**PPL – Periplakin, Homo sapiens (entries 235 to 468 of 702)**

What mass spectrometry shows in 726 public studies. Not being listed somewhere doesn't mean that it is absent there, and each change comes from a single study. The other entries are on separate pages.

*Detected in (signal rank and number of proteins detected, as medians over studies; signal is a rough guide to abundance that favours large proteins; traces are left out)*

  dermal fibroblasts	no. 1400 of 5900 (3 studies, 840 to 2700)
  mammary gland	no. 560 of 950 (1 study)
  A431 cells	no. 1600 of 7900 (3 studies, 1600 to 2300)
  oral squamous cell carcinoma tissue	no. 770 of 1700 (1 study)
  liver metastasis	no. 1600 of 7000 (1 study)
  motor cortex	no. 1000 of 3000 (1 study)
  granulosa cells	no. 1400 of 5200 (2 studies, 1200 to 1600)
  KYSE-270 cells	no. 1700 of 8300 (1 study)
  NCI-H292 cells	no. 880 of 2000 (1 study)
  liver	no. 1400 of 4800 (18 studies, middle half 1100 to 1800)
  stem cell-derived islets	no. 1400 of 4700 (1 study)
  H226 cells	no. 1100 of 3100 (1 study)
  RT-112 cells	no. 1000 of 2600 (2 studies, 250 to 1800)
  DKFZ-BT40 cells	no. 1500 of 5600 (1 study)
  cultured adipocytes	no. 1600 of 6000 (1 study)
  HSC-6 cells	no. 1200 of 3200 (1 study)
  EGI-1 cells	no. 1600 of 5800 (1 study)
  SiHa cells	no. 800 of 1400 (1 study)
  bronchoalveolar lavage fluid	no. 1400 of 4600 (1 study)
  Hs 766T cells	no. 1100 of 2700 (1 study)
  Panc-1 cells	no. 1700 of 5900 (7 studies, 400 to 3400)
  SW480 cells	no. 1900 of 6900 (7 studies, 270 to 2500)
  primary hepatocytes	no. 1600 of 5400 (2 studies, 1600 to 1700)
  HCT116 cells	no. 1800 of 5900 (26 studies, middle half 1200 to 2200)
  NCI-H2030 cells	no. 1700 of 5600 (2 studies, 960 to 2500)
  KURAMOCHI cells	no. 1700 of 5100 (1 study)
  epiretinal membrane	no. 790 of 1200 (1 study)
  foreskin fibroblasts	no. 2000 of 7200 (1 study)
  kidney organoids	no. 1500 of 3800 (2 studies, 1100 to 1800)
  thyroid	no. 1000 of 1900 (3 studies, 160 to 1100)
  urothelial tumor cells	no. 1400 of 3700 (1 study)
  mammary xenograft tumor (Homo sapiens with Mus musculus)	no. 2100 of 8100 (1 study)
  H1975 cells	no. 1300 of 3000 (1 study)
  fibroblasts	no. 1800 of 5700 (4 studies, 510 to 3900)
  SEM cells	no. 2200 of 8100 (1 study)
  GP2d cells	no. 2000 of 6700 (1 study)
  melanoma tumor	no. 1300 of 2700 (1 study)
  skin fibroblasts	no. 1600 of 4100 (9 studies, middle half 500 to 2000)
  NCI-H838 cells	no. 1400 of 3100 (1 study)
  HFFF2 cells	no. 2000 of 6700 (1 study)
  placental villi (Homo sapiens with Zika virus)	no. 1400 of 3200 (1 study)
  midbrain organoids	no. 2000 of 6300 (1 study)
  HGEK-16 gingival keratinocytes (Homo sapiens with Aggregatibacter actinomycetemcomitans)	no. 1400 of 3300 (1 study)
  intestinal organoid monolayers (Homo sapiens with microbial community)	no. 2000 of 6300 (1 study)
  bile duct	no. 1700 of 4600 (1 study)
  PSN1 cells	no. 2400 of 8900 (1 study)
  HPNE cells	no. 1800 of 4900 (1 study)
  high-grade glioma	no. 1700 of 4600 (1 study)
  thrombus	no. 1200 of 2300 (1 study)
  T24 cells	no. 2300 of 7700 (2 studies, 2100 to 2500)
  iPSC-derived myoblasts	no. 2000 of 5700 (1 study)
  vertebra	no. 2000 of 5700 (1 study)
  colon submucosa/wall	no. 1400 of 3000 (1 study)
  HGEK-16 gingival keratinocytes (Homo sapiens with Aggregatibacter aphrophilus)	no. 1500 of 3300 (1 study)
  SW620 cells	no. 2200 of 6700 (4 studies, 270 to 3200)
  PNT1A cells	no. 1900 of 5300 (1 study)
  coronary artery smooth muscle cells	no. 1600 of 3700 (2 studies, 460 to 2800)
  hematopoietic stem cells	no. 1600 of 3500 (1 study)
  Ishikawa cells	no. 2000 of 5400 (2 studies, 1200 to 2700)
  A549 cells (Homo sapiens with Influenza A virus)	no. 2500 of 8800 (2 studies, 1300 to 3800)
  HFFF-TERT fibroblasts (Homo sapiens with Human betaherpesvirus 5)	no. 2300 of 7000 (2 studies, 530 to 4000)
  HGEK-16 gingival keratinocytes (Homo sapiens with Aggregatibacter aphrophilus with Aggregatibacter actinomycetemcomitans)	no. 1600 of 3300 (1 study)
  HGEK-16 gingival keratinocytes	no. 1500 of 3100 (1 study)
  SKOV3-IP1 cells	no. 2200 of 6300 (1 study)
  placental villi	no. 1600 of 3200 (1 study)
  testis	no. 1700 of 3900 (2 studies, 660 to 2800)
  SH-SY5Y cells	no. 2600 of 8600 (4 studies, 300 to 5700)
  PEO1 cells	no. 2200 of 6300 (1 study)
  exocrine pancreas	no. 2200 of 5800 (2 studies, 2100 to 2200)
  PC-3 cells	no. 2400 of 6900 (7 studies, 88 to 4000)
  ECRF24 cells	no. 1600 of 3300 (1 study)
  MDA-MB-231-LM2 cells	no. 2200 of 5600 (1 study)
  giant cell tumor of bone cells	no. 2400 of 7000 (1 study)
  OV231 cells	no. 2500 of 7200 (1 study)
  teratoma	no. 1700 of 3400 (1 study)
  KM12 cells	no. 2400 of 6700 (1 study)
  liver endothelial cells	no. 2700 of 8400 (1 study)
  HT-29 cells	no. 2600 of 7500 (5 studies, 32 to 3300)
  SK-OV-3 cells	no. 2000 of 4400 (4 studies, 1100 to 2600)
  MDA-MB-415 cells	no. 1900 of 4000 (1 study)
  HT-1080 cells	no. 2400 of 6100 (2 studies, 730 to 4000)
  LNCaP cells	no. 2200 of 5000 (2 studies, 2100 to 2200)
  heart left ventricle	no. 1700 of 3100 (3 studies, 650 to 2200)
  cardiac endothelial cells	no. 2800 of 8400 (1 study)
  A549-ACE2 cells (Homo sapiens with Severe acute respiratory syndrome-related coronavirus)	no. 2100 of 4800 (1 study)
  PANC-1 and stellate cell co-culture	no. 1500 of 2200 (1 study)
  intermediate monocytes	no. 2000 of 4100 (1 study)
  iPSC-derived neural cells	no. 2900 of 8300 (1 study)
  astrocytes (Homo sapiens with Human immunodeficiency virus 1 with Severe acute respiratory syndrome coronavirus 2)	no. 2400 of 5600 (1 study)
  hCMEC/D3 cells	no. 1800 of 3200 (1 study)
  U-87 MG cells	no. 1600 of 2500 (1 study)
  mesenchymal stem cells	no. 2500 of 6300 (1 study)
  stem cell-derived cardiomyocyte aggregates	no. 2000 of 4000 (1 study)
  sperm	no. 2300 of 5000 (3 studies, 430 to 5600)
  KM12L4a cells	no. 2400 of 5600 (1 study)
  endometrium	no. 2100 of 4000 (1 study)
  A2780 cells	no. 2600 of 6100 (2 studies, 2100 to 3000)
  lung endothelial cells	no. 3000 of 8500 (1 study)
  temporal artery	no. 2100 of 4200 (1 study)
  breast cell lines	no. 1600 of 2300 (1 study)
  Huh7 cells	no. 3000 of 7800 (6 studies, 1200 to 5100)
  SCC13 cells	no. 2200 of 4400 (1 study)
  A549 cells	no. 2900 of 6900 (17 studies, middle half 2000 to 3600)
  HepG2 cells	no. 2800 of 6700 (14 studies, middle half 2300 to 3900)
  A549 cells (Homo sapiens with Severe acute respiratory syndrome coronavirus 2)	no. 2700 of 6000 (2 studies, 2200 to 3100)
  MD55A3 cells	no. 3100 of 7700 (1 study)
  MFM223 and MDA-MB-231 cells	no. 2900 of 6900 (1 study)
  osteoblasts	no. 3000 of 7100 (1 study)
  brain endothelial cells	no. 3300 of 8500 (1 study)
  colon	no. 2400 of 4400 (4 studies, 860 to 2900)
  astrocytes (Homo sapiens with Severe acute respiratory syndrome coronavirus 2)	no. 2700 of 5600 (1 study)
  transplanted colon organoids	no. 2500 of 4700 (1 study)
  hepatocyte spheroids	no. 2000 of 3200 (3 studies, 1200 to 2100)
  HMC3 cells	no. 3200 of 8100 (2 studies, 910 to 5600)
  aortic endothelial cells	no. 3300 of 8600 (1 study)
  jejunal enteroids	no. 3000 of 6700 (1 study)
  colon cancer cells	no. 2800 of 6100 (1 study)
  HUVEC	no. 3400 of 8500 (1 study)
  NT2-D1 cells	no. 2500 of 4800 (1 study)
  22Rv1 cells	no. 2600 of 5100 (3 studies, 700 to 3500)
  embryonic stem cells	no. 3300 of 8000 (4 studies, 1500 to 3500)
  SW48 cells	no. 2100 of 3400 (1 study)
  iPSC-derived endothelial cells	no. 3000 of 6700 (1 study)
  MCF7-TR cells	no. 2100 of 3100 (1 study)
  frontal lobe	no. 2000 of 2900 (1 study)
  NCI-H1975 cells	no. 2800 of 5500 (2 studies, 1300 to 4300)
  H9 embryonic stem cells	no. 2600 of 4600 (1 study)
  QH cells	no. 2300 of 3500 (1 study)
  RPTEC/TERT1 cells	no. 2400 of 4000 (1 study)
  colorectal tumor	no. 3200 of 7000 (2 studies, 2200 to 4200)
  colon goblet cells	no. 3100 of 6800 (1 study)
  colon mucosa	no. 2600 of 4600 (2 studies, 2300 to 2900)
  pancreatic stellate cells	no. 2500 of 4200 (1 study)
  Purkinje cells	no. 2300 of 3400 (1 study)
  A375 cells	no. 3700 of 9000 (1 study)
  astrocytes	no. 2900 of 5600 (1 study)
  skull bone marrow	no. 2600 of 4300 (1 study)
  A673 cells	no. 3200 of 6300 (1 study)
  VL-17A cells	no. 3100 of 6100 (1 study)
  induced pluripotent stem cells	no. 3300 of 7000 (6 studies, 760 to 5300)
  A549-ACE2 cells	no. 2900 of 5300 (2 studies, 2800 to 3000)
  bone marrow mesenchymal stem cells	no. 3400 of 7100 (1 study)
  HCC1937 cells	no. 2600 of 4100 (1 study)
  RPMI-8226 cells	no. 2800 of 4900 (3 studies, 910 to 4400)
  gingival fibroblasts (Homo sapiens with Human alphaherpesvirus 1)	no. 2900 of 5200 (1 study)
  iPSC-derived cardiomyocytes	no. 3300 of 6500 (3 studies, 2200 to 5600)
  iPSC-derived cardioids	no. 2800 of 4600 (1 study)
  A549-ACE2 cells (Homo sapiens with Severe acute respiratory syndrome coronavirus 2)	no. 3100 of 5500 (2 studies, 3000 to 3300)
  MDA-MB-468 cells	no. 3800 of 8200 (2 studies, 2800 to 4800)
  GAMG cells	no. 3600 of 7000 (2 studies, 2800 to 4400)
  BeWo b30 cells	no. 2800 of 4000 (1 study)
  osteosarcoma cells	no. 3700 of 7100 (1 study)
  DU145 cells	no. 3500 of 6200 (2 studies, 2900 to 4100)
  IGROV1 cells	no. 3200 of 5200 (1 study)
  fibroblasts (Homo sapiens with Human betaherpesvirus 5)	no. 3700 of 6900 (1 study)
  limbal epithelial stem cells	no. 2900 of 4100 (1 study)
  cerebral organoids	no. 3700 of 6900 (2 studies, 2100 to 5400)
  substantia nigra	no. 3200 of 5200 (1 study)
  SK-MEL-28 cells	no. 4700 of 11000 (1 study)
  thoracic aorta	no. 3700 of 6800 (1 study)
  brain microvascular endothelial cells	no. 2900 of 4100 (1 study)
  LS174T cells	no. 3100 of 4700 (2 studies, 2400 to 3800)
  prefrontal cortex	no. 4200 of 8500 (1 study)
  kidney endothelial cells	no. 4200 of 8500 (1 study)
  OV81.2 cells	no. 3900 of 7200 (1 study)
  A549-hACE2 cells	no. 3800 of 6700 (1 study)
  MIA PaCa-2 cells	no. 3900 of 6700 (2 studies, 2300 to 5400)
  SUM159PT cells	no. 3800 of 6400 (2 studies, 2700 to 4900)
  A549-hACE2 cells (Homo sapiens with Severe acute respiratory syndrome coronavirus 2)	no. 3900 of 6700 (1 study)
  fibroblasts (Homo sapiens with human cytomegalovirus)	no. 4000 of 6600 (1 study)
  lentoid bodies	no. 4600 of 8700 (1 study)
  1321N1 cells	no. 5100 of 11000 (1 study)
  SW1463 cells	no. 4600 of 8600 (1 study)
  blood outgrowth endothelial cells	no. 4500 of 8300 (1 study)
  blastocyst	no. 3800 of 5800 (1 study)
  HEK293 cells	no. 4100 of 6600 (6 studies, 400 to 5200)
  jejunal enterocytes	no. 4200 of 6200 (1 study)
  VCaP cells	no. 4500 of 7100 (1 study)
  LNCaP AI cells	no. 4500 of 6700 (1 study)
  trophectoderm-like cells	no. 5100 of 8600 (1 study)
  glioblastoma	no. 5000 of 8300 (2 studies, 3800 to 6200)
  iPSC-derived cardiac cells	no. 4800 of 6800 (1 study)
  endothelial colony forming cells	no. 5300 of 8300 (1 study)
  MAST109 cells	no. 5900 of 8700 (1 study)
  Mast97 cells	no. 6000 of 8700 (1 study)

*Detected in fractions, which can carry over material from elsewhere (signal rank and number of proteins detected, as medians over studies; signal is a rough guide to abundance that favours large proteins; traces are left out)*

  NCI-H358 tumoroids, extracellular matrix extract	no. 40 of 2500 (1 study)
  keratinocytes, integrin adhesion complexes	no. 38 of 1500 (1 study)
  BxPC-3 cells, culture medium	no. 52 of 2600 (1 study)
  skin, soluble ECM extract	no. 28 of 700 (1 study)
  colorectal cancer cell lines, culture medium	no. 75 of 4100 (1 study)
  plasma cells, cell surface	no. 85 of 3500 (1 study)
  salivary pellicle, pellicle	no. 32 of 430 (1 study)
  pancreatic cancer cell lines, culture medium	no. 100 of 4100 (1 study)
  NCI-H358 cells in decellularized lung scaffold, extracellular matrix extract (Homo sapiens with Rattus norvegicus)	no. 120 of 3000 (1 study)
  H2228 cells, culture medium	no. 79 of 1300 (1 study)
  nasal epithelial cells, mucus	no. 140 of 4000 (1 study)
  bronchial epithelial cells, mucus	no. 140 of 4000 (1 study)
  pancreatic cancer cell lines, nucleus	no. 130 of 2800 (1 study)
  HNSCC cell lines, culture medium	no. 150 of 3000 (1 study)
  pancreatic cancer cell lines, cell surface	no. 190 of 3600 (1 study)
  cancer-associated fibroblasts, culture medium	no. 240 of 4100 (1 study)
  Huh7 cells, nucleus	no. 270 of 4200 (1 study)
  T24 cells, extracellular matrix	no. 130 of 880 (1 study)
  foreskin fibroblasts, nucleus	no. 300 of 4500 (1 study)
  MCF10A cells, extracellular vesicles	no. 200 of 2100 (1 study)
  BEAS-2B cells, nucleus	no. 270 of 3600 (1 study)
  HBEC34-KT cells, culture medium	no. 330 of 5000 (1 study)
  liver, mitochondria	no. 110 of 480 (1 study)
  ASC52telo cells, extracellular vesicles	no. 300 of 3700 (1 study)
  foreskin fibroblasts, cytoplasm	no. 410 of 5900 (1 study)
  skin, cellular extract	no. 210 of 1500 (1 study)
  pancreatic ductal adenocarcinoma cells, secretome	no. 310 of 3100 (1 study)
  lung cancer cell lines, culture medium	no. 370 of 4100 (1 study)
  PANC-1 cells, culture medium	no. 310 of 2800 (1 study)
  HepG2 cells, mitochondria	no. 250 of 1700 (1 study)
  Capan-2 cells, culture medium	no. 160 of 560 (1 study)
  HaCaT cells, culture medium	no. 220 of 1100 (1 study)
  urine, extracellular vesicles	no. 210 of 960 (3 studies, 160 to 300)
  HCT116 cells, nucleus	no. 430 of 3700 (2 studies, 220 to 630)
  amniotic fluid, extracellular vesicles	no. 370 of 2600 (2 studies, 360 to 390)
  amniotic fluid, depleted of abundant proteins (Homo sapiens with Human cytomegalovirus)	no. 230 of 960 (1 study)
  liver, RIPA-insoluble fraction	no. 350 of 1600 (1 study)
  MCF-7 cells, extracellular vesicles	no. 410 of 2100 (1 study)
  16HBE14o- cells, extracellular vesicles	no. 310 of 1200 (1 study)
  T47D cells, mitochondria	no. 470 of 2100 (1 study)
  liver, low-speed pellet	no. 630 of 3600 (1 study)
  LS1034 cells, culture medium	no. 800 of 5700 (1 study)
  IMR-90 cells, insoluble fraction	no. 950 of 7300 (1 study)
  mesenchymal stromal cells, extracellular vesicles	no. 520 of 2200 (1 study)
  Caco-2 cells, culture medium	no. 540 of 2200 (1 study)
  16HBE14o- cells, microvesicles	no. 750 of 3800 (1 study)
  16HBE14o- cells, microvesicles (Homo sapiens with Mycobacteroides abscessus)	no. 840 of 4500 (1 study)
  HT-29 cells, culture medium	no. 580 of 2200 (1 study)
  colorectal cancer organoids, culture medium	no. 770 of 3700 (1 study)